oxsm, 3-oxoacyl-[acyl-carrier-protein] synthase in Danio rerio [F1R7W6]

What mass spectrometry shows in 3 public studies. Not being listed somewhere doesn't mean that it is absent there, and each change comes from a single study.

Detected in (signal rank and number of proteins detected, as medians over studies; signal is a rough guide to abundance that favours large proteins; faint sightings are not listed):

* liver  #1700 of 5200 (1 study)
* ventricle  #3400 of 5000 (1 study)
* PAC2 cells  #4400 of 6400 (1 study)

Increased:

* day 28 (late stationary phase) vs day 4 (early exponential phase) [zebrafish PAC2 embryonic cell line cultured cells]: 3-fold (n=3)
* day 18 (early stationary phase) vs day 7 (mid-exponential phase) [zebrafish PAC2 embryonic cell line cultured cells]: 2.5-fold (n=3)